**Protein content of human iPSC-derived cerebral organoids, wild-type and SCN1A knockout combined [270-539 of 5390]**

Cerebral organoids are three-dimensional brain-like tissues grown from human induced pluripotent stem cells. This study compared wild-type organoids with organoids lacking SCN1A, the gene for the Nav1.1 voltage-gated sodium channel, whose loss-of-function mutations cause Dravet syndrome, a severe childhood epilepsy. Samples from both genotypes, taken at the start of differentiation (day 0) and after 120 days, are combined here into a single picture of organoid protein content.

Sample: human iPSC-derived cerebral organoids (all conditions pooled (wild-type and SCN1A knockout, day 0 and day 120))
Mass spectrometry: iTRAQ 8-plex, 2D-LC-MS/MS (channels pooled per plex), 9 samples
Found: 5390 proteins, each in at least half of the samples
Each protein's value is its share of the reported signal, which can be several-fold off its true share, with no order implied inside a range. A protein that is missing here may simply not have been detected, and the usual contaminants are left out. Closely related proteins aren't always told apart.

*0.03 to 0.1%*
ACAT1 (Acetyl-CoA acetyltransferase, mitochondrial)
ACOT7 (Cytosolic acyl coenzyme A thioester hydrolase)
ACTR1A (Alpha-centractin)
ACTR3 (Actin-related protein 3)
AIFM1 (Apoptosis-inducing factor 1, mitochondrial)
AK1 (Adenylate kinase isoenzyme 1)
AKAP12 (A-kinase anchor protein 12)
AKR1A1 (Aldo-keto reductase family 1 member A1)
AKR1B1 (Aldo-keto reductase family 1 member B1)
ALDH7A1 (Alpha-aminoadipic semialdehyde dehydrogenase)
ANXA2/ANXA2P2 (Annexin A2)
AP2A1 (AP-2 complex subunit alpha-1)
APEX1 (DNA repair nuclease/redox regulator APEX1)
ARHGDIA (Rho GDP-dissociation inhibitor 1)
ARPC2 (Actin-related protein 2/3 complex subunit 2)
ATP1A3 (Sodium/potassium-transporting ATPase subunit alpha-3)
ATP1B1 (Sodium/potassium-transporting ATPase subunit beta-1)
ATP2A2 (Sarcoplasmic/endoplasmic reticulum calcium ATPase 2)
ATP5F1C (ATP synthase F(1) complex subunit gamma, mitochondrial)
ATP6V1A (V-type proton ATPase catalytic subunit A)
ATP6V1B2 (V-type proton ATPase subunit B, brain isoform)
BANF1 (Barrier-to-autointegration factor)
CACYBP (Calcyclin-binding protein)
CAD (Multifunctional protein CAD)
CAPZA2 (F-actin-capping protein subunit alpha-2)
CAPZB (F-actin-capping protein subunit beta)
CBR1 (Carbonyl reductase [NADPH] 1)
CBX3 (Chromobox protein homolog 3)
CBX5 (Chromobox protein homolog 5)
CDC42 (Cell division control protein 42 homolog)
CKAP4 (Cytoskeleton-associated protein 4)
CKAP5 (Cytoskeleton-associated protein 5)
CLIC1 (Chloride intracellular channel protein 1)
CLIC4 (Chloride intracellular channel protein 4)
CLTA (Clathrin light chain A)
CNDP2 (Cytosolic non-specific dipeptidase)
CNN2 (Calponin-2)
CNTN1 (Contactin-1)
COPA (Coatomer subunit alpha)
COPB1 (Coatomer subunit beta)
CORO1C (Coronin-1C)
CTNNB1 (Catenin beta-1)
CYB5R3 (NADH-cytochrome b5 reductase 3)
CYCS (Cytochrome c)
DARS1 (Aspartate--tRNA ligase, cytoplasmic)
DCLK1 (Serine/threonine-protein kinase DCLK1)
DCTN1 (Dynactin subunit 1)
DCTN2 (Dynactin subunit 2)
DDAH1 (N(G),N(G)-dimethylarginine dimethylaminohydrolase 1)
DDB1 (DNA damage-binding protein 1)
DDX1 (ATP-dependent RNA helicase DDX1)
DDX21 (Nucleolar RNA helicase 2)
DDX46 (Probable ATP-dependent RNA helicase DDX46)
DDX6 (Probable ATP-dependent RNA helicase DDX6)
DHX15 (ATP-dependent RNA helicase DHX15)
DLD (Dihydrolipoyl dehydrogenase, mitochondrial)
DNMT3B (DNA (cytosine-5)-methyltransferase 3B)
DPYSL4 (Dihydropyrimidinase-related protein 4)
ECH1 (Delta(3,5)-Delta(2,4)-dienoyl-CoA isomerase, mitochondrial)
ECHS1 (Enoyl-CoA hydratase, mitochondrial)
EEF1D (Elongation factor 1-delta)
EFTUD2 (116 kDa U5 small nuclear ribonucleoprotein component)
EIF1AX/EIF1AY (Eukaryotic translation initiation factor 1A, X-chromosomal)
EIF2S3/EIF2S3B (Eukaryotic translation initiation factor 2 subunit 3)
EIF3A (Eukaryotic translation initiation factor 3 subunit A)
EIF3B (Eukaryotic translation initiation factor 3 subunit B)
EIF3C/EIF3CL (Eukaryotic translation initiation factor 3 subunit C)
EIF4A3 (Eukaryotic initiation factor 4A-III)
EIF4G1 (Eukaryotic translation initiation factor 4 gamma 1)
ERH (Enhancer of rudimentary homolog)
ERP29 (Endoplasmic reticulum resident protein 29)
FABP5 (Fatty acid-binding protein 5)
FABP7 (Fatty acid-binding protein, brain)
FBL (rRNA 2'-O-methyltransferase fibrillarin)
FDFT1 (Squalene synthase)
FH (Fumarate hydratase, mitochondrial)
FUBP1 (Far upstream element-binding protein 1)
G3BP1 (Ras GTPase-activating protein-binding protein 1)
GART (Trifunctional purine biosynthetic protein adenosine-3)
GCN1 (Stalled ribosome sensor GCN1)
GGH (Gamma-glutamyl hydrolase)
GLG1 (Golgi apparatus protein 1)
GMPS (GMP synthase [glutamine-hydrolyzing])
GNB1 (Guanine nucleotide-binding protein G(I)/G(S)/G(T) subunit beta-1)
GNB4 (Guanine nucleotide-binding protein subunit beta-4)
GOT1 (Aspartate aminotransferase, cytoplasmic)
GPC4 (Glypican-4)
GPM6A (Neuronal membrane glycoprotein M6-a)
GSN (Gelsolin)
GTF2I (General transcription factor II-I)
HADHA (Trifunctional enzyme subunit alpha, mitochondrial)
HINT1 (Adenosine 5'-monophosphoramidase HINT1)
HNRNPF (Heterogeneous nuclear ribonucleoprotein F)
HNRNPH3 (Heterogeneous nuclear ribonucleoprotein H3)
HNRNPUL2 (Heterogeneous nuclear ribonucleoprotein U-like protein 2)
HSD17B10 (3-hydroxyacyl-CoA dehydrogenase type-2)
HSPH1 (Heat shock protein 105 kDa)
IARS1 (Isoleucine--tRNA ligase, cytoplasmic)
IDH2 (Isocitrate dehydrogenase [NADP], mitochondrial)
IGF2BP3 (Insulin-like growth factor 2 mRNA-binding protein 3)
IMMT (MICOS complex subunit MIC60)
KHDRBS1 (KH domain-containing, RNA-binding, signal transduction-associated protein 1)
KHSRP (Far upstream element-binding protein 2)
KIF5C (Kinesin heavy chain isoform 5C)
KPNA2 (Importin subunit alpha-1)
KRT18 (Keratin, type I cytoskeletal 18)
LARS1 (Leucine--tRNA ligase, cytoplasmic)
LIN28A (Protein lin-28 homolog A)
LMNA (Prelamin-A/C)
LMNB2 (Lamin-B2)
LONP1 (Lon protease homolog, mitochondrial)
MACF1 (Microtubule actin crosslinking factor 1)
MAP4 (Microtubule-associated protein 4)
MAPRE1 (Microtubule-associated protein RP/EB family member 1)
MAPT (Microtubule-associated protein tau)
MARS1 (Methionine--tRNA ligase, cytoplasmic)
MCM2 (DNA replication licensing factor MCM2)
MCM3 (DNA replication licensing factor MCM3)
MCM4 (DNA replication licensing factor MCM4)
MCM5 (DNA replication licensing factor MCM5)
MCM7 (DNA replication licensing factor MCM7)
MTHFD1 (C-1-tetrahydrofolate synthase, cytoplasmic)
MYL12A/MYL12B (Myosin regulatory light chain 12A)
MYL6 (Myosin light chain 6)
NACA (Nascent polypeptide-associated complex subunit alpha)
NAP1L1 (Nucleosome assembly protein 1-like 1)
NAP1L4 (Nucleosome assembly protein 1-like 4)
NARS1 (Asparagine--tRNA ligase, cytoplasmic)
NEFL (Neurofilament light polypeptide)
NIPSNAP1 (Protein NipSnap homolog 1)
NSF (Vesicle-fusing ATPase)
NUTF2 (Nuclear transport factor 2)
OAT (Ornithine aminotransferase, mitochondrial)
OLA1 (Obg-like ATPase 1)
OXCT1 (Succinyl-CoA:3-ketoacid coenzyme A transferase 1, mitochondrial)
PAFAH1B1 (Platelet-activating factor acetylhydrolase IB subunit beta)
PAK3 (Serine/threonine-protein kinase PAK 3)
PCBP1 (Poly(rC)-binding protein 1)
PCNA (Proliferating cell nuclear antigen)
PDHA1 (Pyruvate dehydrogenase E1 component subunit alpha, somatic form, mitochondrial)
PDHB (Pyruvate dehydrogenase E1 component subunit beta, mitochondrial)
PEA15 (Astrocytic phosphoprotein PEA-15)
PFKM (ATP-dependent 6-phosphofructokinase, muscle type)
PFKP (ATP-dependent 6-phosphofructokinase, platelet type)
PGRMC1 (Membrane-associated progesterone receptor component 1)
PLS3 (Plastin-3)
PPA1 (Inorganic pyrophosphatase)
PPP1CA (Serine/threonine-protein phosphatase PP1-alpha catalytic subunit)
PPP2CA (Serine/threonine-protein phosphatase 2A catalytic subunit alpha isoform)
PRDX3 (Thioredoxin-dependent peroxide reductase, mitochondrial)
PRDX4 (Peroxiredoxin-4)
PRKAR2B (cAMP-dependent protein kinase type II-beta regulatory subunit)
PRKCSH (Glucosidase 2 subunit beta)
PRMT1 (Protein arginine N-methyltransferase 1)
PRPF8 (Pre-mRNA-processing-splicing factor 8)
PRPS1 (Ribose-phosphate pyrophosphokinase 1)
PSMA1 (Proteasome subunit alpha type-1)
PSMA4 (Proteasome subunit alpha type-4)
PSMA5 (Proteasome subunit alpha type-5)
PSMA6 (Proteasome subunit alpha type-6)
PSMA7 (Proteasome subunit alpha type-7)
PSMB1 (Proteasome subunit beta type-1)
PSMC1 (26S proteasome regulatory subunit 4)
PSMC2 (26S proteasome regulatory subunit 7)
PSMC3 (26S proteasome regulatory subunit 6A)
PSMC4 (26S proteasome regulatory subunit 6B)
PSMC5 (26S proteasome regulatory subunit 8)
PSMC6 (26S proteasome regulatory subunit 10B)
PSMD11 (26S proteasome non-ATPase regulatory subunit 11)
PSMD13 (26S proteasome non-ATPase regulatory subunit 13)
PSMD3 (26S proteasome non-ATPase regulatory subunit 3)
PSMD6 (26S proteasome non-ATPase regulatory subunit 6)
PSPC1 (Paraspeckle component 1)
PTMA (Prothymosin alpha)
RAB11B (Ras-related protein Rab-11B)
RAB2A (Ras-related protein Rab-2A)
RAB6B (Ras-related protein Rab-6B)
RAB7A (Ras-related protein Rab-7a)
RAC1 (Ras-related C3 botulinum toxin substrate 1)
RANBP1 (Ran-specific GTPase-activating protein)
RANBP2 (E3 SUMO-protein ligase RanBP2)
RAP1B/RAP1BL (Ras-related protein Rap-1b)
RARS1 (Arginine--tRNA ligase, cytoplasmic)
RBBP4 (Histone-binding protein RBBP4)
RCC2 (Protein RCC2)
RCN1 (Reticulocalbin-1)
RPL10 (Large ribosomal subunit protein uL16)
RPL11 (Large ribosomal subunit protein uL5)
RPL13A (Large ribosomal subunit protein uL13)
RPL15 (Large ribosomal subunit protein eL15)
RPL17 (Large ribosomal subunit protein uL22)
RPL18A (Large ribosomal subunit protein eL20)
RPL21 (Large ribosomal subunit protein eL21)
RPL22 (Large ribosomal subunit protein eL22)
RPL23 (Large ribosomal subunit protein uL14)
RPL23A (Large ribosomal subunit protein uL23)
RPL27 (Large ribosomal subunit protein eL27)
RPL8 (Large ribosomal subunit protein uL2)
RPL9 (Large ribosomal subunit protein uL6)
RPLP1 (Large ribosomal subunit protein P1)
RPN1 (Dolichyl-diphosphooligosaccharide--protein glycosyltransferase subunit 1)
RPN2 (Dolichyl-diphosphooligosaccharide--protein glycosyltransferase subunit 2)
RPS10-NUDT3 (Small ribosomal subunit protein eS10)
RPS13 (Small ribosomal subunit protein uS15)
RPS14 (Small ribosomal subunit protein uS11)
RPS15 (Small ribosomal subunit protein uS19)
RPS16 (Small ribosomal subunit protein uS9)
RPS18 (Small ribosomal subunit protein uS13)
RPS19 (Small ribosomal subunit protein eS19)
RPS20 (Small ribosomal subunit protein uS10)
RPS23 (Small ribosomal subunit protein uS12)
RPS24 (Small ribosomal subunit protein eS24)
RPS25 (Small ribosomal subunit protein eS25)
RPS27 (Small ribosomal subunit protein eS27)
RPS5 (Small ribosomal subunit protein uS7)
RPS6 (Small ribosomal subunit protein eS6)
RTCB (RNA-splicing ligase RtcB homolog)
RTN1 (Reticulon-1)
RUVBL1 (RuvB-like 1)
RUVBL2 (RuvB-like 2)
SAP18 (Histone deacetylase complex subunit SAP18)
SARS1 (Serine--tRNA ligase, cytoplasmic)
SCRN1 (Secernin-1)
SEPTIN2 (Septin-2)
SEPTIN7 (Septin-7)
SERBP1 (SERPINE1 mRNA-binding protein 1)
SF3B1 (Splicing factor 3B subunit 1)
SF3B2 (Splicing factor 3B subunit 2)
SF3B3 (Splicing factor 3B subunit 3)
SLC25A5 (ADP/ATP translocase 2)
SNRNP200 (U5 small nuclear ribonucleoprotein 200 kDa helicase)
SNRPD2 (Small nuclear ribonucleoprotein Sm D2)
SNRPN/SNRPB (Small nuclear ribonucleoprotein-associated protein N)
SOD1 (Superoxide dismutase [Cu-Zn])
SRP14 (Signal recognition particle 14 kDa protein)
SRP9 (Signal recognition particle 9 kDa protein)
SRSF3 (Serine/arginine-rich splicing factor 3)
SRSF7 (Serine/arginine-rich splicing factor 7)
SSBP1 (Single-stranded DNA-binding protein, mitochondrial)
SSRP1 (FACT complex subunit SSRP1)
STRAP (Serine-threonine kinase receptor-associated protein)
STXBP1 (Syntaxin-binding protein 1)
SUB1 (Activated RNA polymerase II transcriptional coactivator p15)
SUPT16H (FACT complex subunit SPT16)
SYN1 (Synapsin-1)
TARS1 (Threonine--tRNA ligase 1, cytoplasmic)
TBCA (Tubulin-specific chaperone A)
TMSB10 (Thymosin beta-10)
TNPO1 (Transportin-1)
TOMM70 (Mitochondrial import receptor subunit TOM70)
TPM4 (Tropomyosin 4)
TPR (Nucleoprotein TPR)
TPT1 (Translationally-controlled tumor protein)
TRAP1 (Heat shock protein 75 kDa, mitochondrial)
TUBA1C (Tubulin alpha-1C chain)
TUBB4A (Tubulin beta-4A chain)
TUBB8 (Tubulin beta-8 chain)
TXNDC5 (Thioredoxin domain-containing protein 5)
U2AF2 (Splicing factor U2AF 65 kDa subunit)
UBE2N (Ubiquitin-conjugating enzyme E2 N)
UQCRC1 (Cytochrome b-c1 complex subunit 1, mitochondrial)
USP5 (Ubiquitin carboxyl-terminal hydrolase 5)
USP9X (Ubiquitin carboxyl-terminal hydrolase 9X)
VARS1 (Valine--tRNA ligase)
VAT1 (Synaptic vesicle membrane protein VAT-1 homolog)
VDAC3 (Non-selective voltage-gated ion channel VDAC3)
WARS1 (Tryptophan--tRNA ligase, cytoplasmic)
YARS1 (Tyrosine--tRNA ligase, cytoplasmic)
YWHAB (14-3-3 protein beta/alpha)
YWHAH (14-3-3 protein eta)